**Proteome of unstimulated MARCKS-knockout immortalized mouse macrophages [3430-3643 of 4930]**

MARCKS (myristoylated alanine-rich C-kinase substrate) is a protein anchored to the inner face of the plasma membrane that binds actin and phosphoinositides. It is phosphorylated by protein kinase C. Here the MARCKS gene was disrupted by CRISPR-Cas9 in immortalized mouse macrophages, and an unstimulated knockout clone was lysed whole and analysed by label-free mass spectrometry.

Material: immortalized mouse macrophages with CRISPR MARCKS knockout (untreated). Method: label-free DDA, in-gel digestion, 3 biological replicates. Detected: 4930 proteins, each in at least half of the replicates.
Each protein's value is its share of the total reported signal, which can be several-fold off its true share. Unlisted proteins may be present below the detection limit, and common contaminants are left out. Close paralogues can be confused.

Ccdc124 – Coiled-coil domain-containing protein 124; 10 ppm
Diablo – Diablo IAP-binding mitochondrial protein; 10 ppm
Slc25a17 – Peroxisomal membrane protein PMP34; 10 ppm
Gatd1 – Glutamine amidotransferase-like class 1 domain-containing protein 1; 10 ppm
Clasp1 – CLIP-associating protein 1; 10 ppm
Odr4 – Protein odr-4 homolog; 10 ppm
Sap30bp – SAP30-binding protein; 10 ppm
Ccny – Cyclin-Y; 10 ppm
Pqbp1 – Polyglutamine-binding protein 1; 10 ppm
Cd47 – Leukocyte surface antigen CD47; 10 ppm
Spryd4 – SPRY domain-containing protein 4; 10 ppm
Pcid2 – PCI domain-containing protein 2; 10 ppm
Ankrd44 – Serine/threonine-protein phosphatase 6 regulatory ankyrin repeat subunit B; 10 ppm
Brd2 – Bromodomain-containing protein 2; 10 ppm
Mgmt – Methylated-DNA--protein-cysteine methyltransferase; 10 ppm
Ncapg2 – Condensin-2 complex subunit G2; 10 ppm
Ldlrap1 – Low density lipoprotein receptor adapter protein 1; 10 ppm
Akr1b7 – Aldo-keto reductase family 1 member B7; 10 ppm
Polr1d – DNA-directed RNA polymerases I and III subunit RPAC2; 10 ppm
Vps28 – Vacuolar protein sorting-associated protein 28 homolog; 10 ppm
Cadm1 – Cell adhesion molecule 1; 10 ppm
Mtss1 – Protein MTSS 1; 10 ppm
Map4k5 – Mitogen-activated protein kinase kinase kinase kinase 5; 10 ppm
Zranb2 – Zinc finger Ran-binding domain-containing protein 2; 10 ppm
Ahsa2 – Activator of 90 kDa heat shock protein ATPase homolog 2; 10 ppm
Rnaset2a – Ribonuclease T2-A; 10 ppm
Srpk2 – SRSF protein kinase 2; 10 ppm
Ect2 – Protein ECT2; 10 ppm
Plgrkt – Plasminogen receptor (KT); 10 ppm
Napsa – Napsin-A; 10 ppm
Stx18 – Syntaxin-18; 10 ppm
Ube2h – Ubiquitin-conjugating enzyme E2 H; 10 ppm
Ppp4r3b – Serine/threonine-protein phosphatase 4 regulatory subunit 3B; 10 ppm
Hax1 – HCLS1-associated protein X-1; 10 ppm
Dus3l – tRNA-dihydrouridine(47) synthase [NAD(P)(+)]-like; 10 ppm
Tmed1 – Transmembrane emp24 domain-containing protein 1; 10 ppm
Dcaf8 – DDB1- and CUL4-associated factor 8; 10 ppm
Cmss1 – Protein CMSS1; 10 ppm
Strn3 – Striatin-3; 10 ppm
Tmem256 – Transmembrane protein 256; 10 ppm
Pikfyve – 1-phosphatidylinositol 3-phosphate 5-kinase; 10 ppm
Pld3 – 5'-3' exonuclease PLD3; 10 ppm
Inpp1 – Inositol polyphosphate 1-phosphatase; 10 ppm
Suz12 – Polycomb protein Suz12; 10 ppm
Tacc3 – Transforming acidic coiled-coil-containing protein 3; 10 ppm
Yipf4 – Protein YIPF4; 10 ppm
Ate1 – Arginyl-tRNA--protein transferase 1; 10 ppm
Bckdhb – 2-oxoisovalerate dehydrogenase subunit beta, mitochondrial; 10 ppm
Ostc – Oligosaccharyltransferase complex subunit OSTC; 10 ppm
Actbl2 – Beta-actin-like protein 2; 10 ppm
Dnajc5 – DnaJ homolog subfamily C member 5; 10 ppm
Extl2 – Exostosin-like 2; 10 ppm
Lin7c – Protein lin-7 homolog C; 10 ppm
Ube2f – NEDD8-conjugating enzyme UBE2F; 9.9 ppm
Kpna1 – Importin subunit alpha-5; 9.9 ppm
Pilra – Paired immunoglobulin-like type 2 receptor alpha; 9.9 ppm
Tox4 – TOX high mobility group box family member 4; 9.9 ppm
Tmem70 – Transmembrane protein 70, mitochondrial; 9.9 ppm
Zzef1 – Zinc finger ZZ-type and EF-hand domain-containing protein 1; 9.9 ppm
Scamp2 – Secretory carrier-associated membrane protein 2; 9.8 ppm
Lamc1 – Laminin subunit gamma-1; 9.8 ppm
Trappc1 – Trafficking protein particle complex subunit 1; 9.8 ppm
Slc12a6 – Solute carrier family 12 member 6; 9.8 ppm
Gabarap – Gamma-aminobutyric acid receptor-associated protein; 9.8 ppm
Arfgef1 – Brefeldin A-inhibited guanine nucleotide-exchange protein 1; 9.8 ppm
Alkbh3 – Alpha-ketoglutarate-dependent dioxygenase alkB homolog 3; 9.8 ppm
Nhlrc3 – NHL repeat-containing protein 3; 9.8 ppm
Smg8 – Nonsense-mediated mRNA decay factor SMG8; 9.8 ppm
Gng12 – Guanine nucleotide-binding protein G(I)/G(S)/G(O) subunit gamma-12; 9.8 ppm
Pctp – Phosphatidylcholine transfer protein; 9.7 ppm
Rab7b – Ras-related protein Rab-7b; 9.7 ppm
Top3b – DNA topoisomerase 3-beta-1; 9.7 ppm
Ubxn6 – UBX domain-containing protein 6; 9.7 ppm
Ccdc9 – Coiled-coil domain-containing protein 9; 9.6 ppm
Aven – Cell death regulator Aven; 9.6 ppm
Spen – Msx2-interacting protein; 9.6 ppm
Polr3e – DNA-directed RNA polymerase III subunit RPC5; 9.6 ppm
Rps6ka4 – Ribosomal protein S6 kinase alpha-4; 9.6 ppm
Saal1 – Protein SAAL1; 9.6 ppm
Wdr11 – WD repeat-containing protein 11; 9.6 ppm
Osbpl11 – Oxysterol-binding protein-related protein 11; 9.6 ppm
Mrps18b – Small ribosomal subunit protein mS40; 9.5 ppm
Snrpc – U1 small nuclear ribonucleoprotein C; 9.5 ppm
Akap1 – A-kinase anchor protein 1, mitochondrial; 9.5 ppm
Pole3 – DNA polymerase epsilon subunit 3; 9.5 ppm
Arfip2 – Arfaptin-2; 9.5 ppm
Stag1 – Cohesin subunit SA-1; 9.5 ppm
Pigu – GPI-anchor transamidase component PIGU; 9.5 ppm
Mark2 – Serine/threonine-protein kinase MARK2; 9.5 ppm
Ncbp3 – Nuclear cap-binding protein subunit 3; 9.5 ppm
Aasdhppt – L-aminoadipate-semialdehyde dehydrogenase-phosphopantetheinyl transferase; 9.4 ppm
Nt5dc3 – 5'-nucleotidase domain-containing protein 3; 9.4 ppm
Mrpl18 – Large ribosomal subunit protein uL18m; 9.4 ppm
Amfr – E3 ubiquitin-protein ligase AMFR; 9.4 ppm
Erlin1 – Erlin-1; 9.4 ppm
Kdm3b – Lysine-specific demethylase 3B; 9.4 ppm
Scarb1 – Scavenger receptor class B member 1; 9.4 ppm
Cmc1 – COX assembly mitochondrial protein homolog; 9.4 ppm
Irf3 – Interferon regulatory factor 3; 9.4 ppm
Hint2 – Adenosine 5'-monophosphoramidase HINT2; 9.4 ppm
Rmdn1 – Regulator of microtubule dynamics protein 1; 9.4 ppm
Cdipt – CDP-diacylglycerol--inositol 3-phosphatidyltransferase; 9.4 ppm
Mrpl55 – Large ribosomal subunit protein mL55; 9.4 ppm
Med1 – Mediator of RNA polymerase II transcription subunit 1; 9.4 ppm
Ubl5 – Ubiquitin-like protein 5; 9.4 ppm
Ddt – D-dopachrome decarboxylase; 9.4 ppm
Nrde2 – Nuclear exosome regulator NRDE2; 9.4 ppm
Hmgn5 – High mobility group nucleosome-binding domain-containing protein 5; 9.4 ppm
Vma12 – Vacuolar ATPase assembly protein VMA12; 9.3 ppm
Itch – E3 ubiquitin-protein ligase Itchy; 9.3 ppm
Sec16a – Protein transport protein Sec16A; 9.3 ppm
Plekhm1 – Pleckstrin homology domain-containing family M member 1; 9.3 ppm
Mrpl27 – Large ribosomal subunit protein bL27m; 9.2 ppm
Ppwd1 – Peptidylprolyl isomerase domain and WD repeat-containing protein 1; 9.2 ppm
Ndufaf4 – NADH dehydrogenase [ubiquinone] 1 alpha subcomplex assembly factor 4; 9.2 ppm
Tubgcp4 – Gamma-tubulin complex component 4; 9.2 ppm
Bloc1s1 – Biogenesis of lysosome-related organelles complex 1 subunit 1; 9.2 ppm
Gemin6 – Gem-associated protein 6; 9.2 ppm
Atp5pf – ATP synthase peripheral stalk subunit F6, mitochondrial; 9.2 ppm
Eif2ak4 – eIF-2-alpha kinase GCN2; 9.2 ppm
Tmem115 – Transmembrane protein 115; 9.2 ppm
Mob4 – MOB-like protein phocein; 9.1 ppm
Tmem176b – Transmembrane protein 176B; 9.1 ppm
Retreg3 – Reticulophagy regulator 3; 9.1 ppm
Timm8b – Mitochondrial import inner membrane translocase subunit Tim8 B; 9.1 ppm
Hs2st1 – Heparan sulfate 2-O-sulfotransferase 1; 9.1 ppm
Uqcc5 – Ubiquinol-cytochrome c reductase complex assembly factor 5; 9.1 ppm
Alg8 – Dolichyl pyrophosphate Glc1Man9GlcNAc2 alpha-1,3-glucosyltransferase; 9.1 ppm
Tbc1d17 – TBC1 domain family member 17; 9.1 ppm
Kri1 – Protein KRI1 homolog; 9.1 ppm
Dgcr8 – Microprocessor complex subunit DGCR8; 9.1 ppm
Stambp – STAM-binding protein; 9 ppm
Tgs1 – Trimethylguanosine synthase; 9 ppm
Pecr – Peroxisomal trans-2-enoyl-CoA reductase; 9 ppm
Dock11 – Dedicator of cytokinesis protein 11; 9 ppm
Dnmt3a – DNA (cytosine-5)-methyltransferase 3A; 9 ppm
Dnajc1 – DnaJ homolog subfamily C member 1; 9 ppm
Tmem165 – Putative divalent cation/proton antiporter TMEM165; 9 ppm
Rnf20 – E3 ubiquitin-protein ligase BRE1A; 9 ppm
Zwilch – Protein zwilch homolog; 9 ppm
Uck1 – Uridine-cytidine kinase 1; 9 ppm
Ssu72 – RNA polymerase II subunit A C-terminal domain phosphatase SSU72; 9 ppm
Cops7b – COP9 signalosome complex subunit 7b; 8.9 ppm
Tanc1 – Protein TANC1; 8.9 ppm
Ccdc90b – Coiled-coil domain-containing protein 90B, mitochondrial; 8.9 ppm
Ergic3 – Endoplasmic reticulum-Golgi intermediate compartment protein 3; 8.9 ppm
Naa40 – N-alpha-acetyltransferase 40; 8.9 ppm
Carnmt1 – Carnosine N-methyltransferase; 8.8 ppm
Nrm – Nurim; 8.8 ppm
Farp1 – FERM, ARHGEF and pleckstrin domain-containing protein 1; 8.8 ppm
Bles03 – UPF0696 protein C11orf68 homolog; 8.8 ppm
Atg12 – Ubiquitin-like protein ATG12; 8.8 ppm
Tbcc – Tubulin-specific chaperone C; 8.8 ppm
Mepce – 7SK snRNA methylphosphate capping enzyme; 8.8 ppm
Shc1 – SHC-transforming protein 1; 8.8 ppm
Pgrmc1 – Membrane-associated progesterone receptor component 1; 8.8 ppm
Cdkn2aip – CDKN2A-interacting protein; 8.8 ppm
Itgal – Integrin alpha-L; 8.8 ppm
Srek1 – Splicing regulatory glutamine/lysine-rich protein 1; 8.8 ppm
Vrk3 – Serine/threonine-protein kinase VRK3; 8.8 ppm
Rab11fip1 – Rab11 family-interacting protein 1; 8.7 ppm
Ero1b – ERO1-like protein beta; 8.7 ppm
Rab35 – Ras-related protein Rab-35; 8.7 ppm
Marchf5 – E3 ubiquitin-protein ligase MARCHF5; 8.7 ppm
Znf638 – Zinc finger protein 638; 8.7 ppm
Wdr73 – Integrator complex assembly factor WDR73; 8.7 ppm
Chp1 – Calcineurin B homologous protein 1; 8.6 ppm
Acsl3 – Fatty acid CoA ligase Acsl3; 8.6 ppm
Slc16a10 – Monocarboxylate transporter 10; 8.6 ppm
Eya3 – Protein phosphatase EYA3; 8.6 ppm
Dpp9 – Dipeptidyl peptidase 9; 8.6 ppm
Gins2 – DNA replication complex GINS protein PSF2; 8.6 ppm
Brk1 – Protein BRICK1; 8.6 ppm
Gpam – Glycerol-3-phosphate acyltransferase 1, mitochondrial; 8.6 ppm
Xrn1 – 5'-3' exoribonuclease 1; 8.6 ppm
Tap1 – Antigen peptide transporter 1; 8.5 ppm
F10 – Coagulation factor X; 8.5 ppm
Znfx1 – NFX1-type zinc finger-containing protein 1; 8.5 ppm
Helb – DNA helicase B; 8.5 ppm
Galns – N-acetylgalactosamine-6-sulfatase; 8.5 ppm
Tefm – Transcription elongation factor, mitochondrial; 8.5 ppm
Chd1 – Chromodomain-helicase-DNA-binding protein 1; 8.5 ppm
Pea15 – Astrocytic phosphoprotein PEA-15; 8.5 ppm
Gstz1 – Maleylacetoacetate isomerase; 8.4 ppm
Rabgap1 – Rab GTPase-activating protein 1; 8.4 ppm
Cog8 – Conserved oligomeric Golgi complex subunit 8; 8.4 ppm
Plxdc1 – Plexin domain-containing protein 1; 8.4 ppm
Cd300a – CMRF35-like molecule 8; 8.4 ppm
Iws1 – Protein IWS1 homolog; 8.4 ppm
Ccdc50 – Coiled-coil domain-containing protein 50; 8.4 ppm
Gadd45gip1 – Large ribosomal subunit protein mL64; 8.4 ppm
Pip4k2b – Phosphatidylinositol 5-phosphate 4-kinase type-2 beta; 8.4 ppm
Cyp4f3 – Cytochrome P450 4F3; 8.3 ppm
Aspscr1 – Tether containing UBX domain for GLUT4; 8.3 ppm
Atp6ap2 – Renin receptor; 8.3 ppm
Smcr8 – Guanine nucleotide exchange protein SMCR8; 8.3 ppm
Cpped1 – Serine/threonine-protein phosphatase CPPED1; 8.2 ppm
Ghitm – Growth hormone-inducible transmembrane protein; 8.2 ppm
Atpaf2 – ATP synthase mitochondrial F1 complex assembly factor 2; 8.2 ppm
Rbm5 – RNA-binding protein 5; 8.2 ppm
Orc4 – Origin recognition complex subunit 4; 8.2 ppm
Tm9sf1 – Transmembrane 9 superfamily member 1; 8.2 ppm
Ublcp1 – Ubiquitin-like domain-containing CTD phosphatase 1; 8.2 ppm
Polr2f – DNA-directed RNA polymerases I, II, and III subunit RPABC2; 8.2 ppm
Vamp3 – Vesicle-associated membrane protein 3; 8.1 ppm
Ezh2 – Histone-lysine N-methyltransferase EZH2; 8.1 ppm
Clec10a – C-type lectin domain family 10 member A; 8.1 ppm
Ints9 – Integrator complex subunit 9; 8.1 ppm
Tnpo2 – Transportin-2; 8.1 ppm
Commd1 – COMM domain-containing protein 1; 8.1 ppm
Patl1 – Protein PAT1 homolog 1; 8.1 ppm
Ints10 – Integrator complex subunit 10; 8.1 ppm
Cox7a2l – Cytochrome c oxidase subunit 7A2-like, mitochondrial; 8.1 ppm
Mknk1 – MAP kinase-interacting serine/threonine-protein kinase 1; 8.1 ppm